surE 5'/3'-nucleotidase SurE in Escherichia coli

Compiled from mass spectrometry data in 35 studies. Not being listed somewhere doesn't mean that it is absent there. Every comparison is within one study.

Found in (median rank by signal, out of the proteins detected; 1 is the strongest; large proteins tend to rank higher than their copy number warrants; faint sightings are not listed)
• cultured cells  rank 1200 of 2100 (26 studies, middle half 1000 to 1400)
• cultured cells (Escherichia coli with Escherichia virus T7)  rank 1400 of 2700 (1 study)
• cultured cells (Escherichia coli with Piromyces finnis)  rank 1100 of 1600 (1 study)
• biofilm  rank 1400 of 2100 (2 studies, 1200 to 1600)
• cultured cells (Escherichia coli with Escherichia phage hildybeyeler)  rank 1600 of 2400 (1 study)

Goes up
• 90 min outgrowth vs stationary phase (0 min), in Escherichia coli K-12 cells growing in LB: 2-fold (n=2)
• 5x rnpA49 amplification vs rnpA49 parent, both at 40 C, in Escherichia coli K-12 MG1655 cultures: 1.3-fold (n=2)
• K4M* strain vs K4e parental strain, in engineered formatotrophic Escherichia coli K4 strains: quantified only in K4M* (n=3)
• evolved K4Me1 vs K4e parental strain, in engineered formatotrophic Escherichia coli K4 strains: quantified only in K4Me1 (n=3)
• evolved K4Me2 vs K4e parental strain, in engineered formatotrophic Escherichia coli K4 strains: quantified only in K4Me2 (n=3)

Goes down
• editing-deficient IleRS vs wild-type IleRS, both with clpB deletion and valine added, in Escherichia coli K-12 cells: 1.7-fold (n=4)
• editing-deficient IleRS vs wild-type IleRS, both with clpB deletion and norvaline added, in Escherichia coli K-12 cells: 1.6-fold (n=4)
• valine added vs no addition, editing-deficient IleRS with clpB deletion, in Escherichia coli K-12 cells: 1.9-fold (n=4)
• norvaline added vs no addition, editing-deficient IleRS with clpB deletion, in Escherichia coli K-12 cells: 1.7-fold (n=4); this study has 2 more such comparisons
• sdsR deletion vs wild type, in Escherichia coli K-12 MG1655 cells grown in Gutnick minimal medium and nitrogen-starved for 24 h: 1.6-fold (n=3)
• lon E240K suppressor vs rnpA49 parent, both at 40 C, in Escherichia coli K-12 MG1655 cultures: 1.5-fold (n=2)

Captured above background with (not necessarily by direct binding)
• DXPS-ABP 1 adduct pull-down vs biotin control, in pull-downs from Escherichia coli MG1655 lysate with immobilized DXPS-ABP 1 adducts: 3.1-fold (n=3, technical repeats)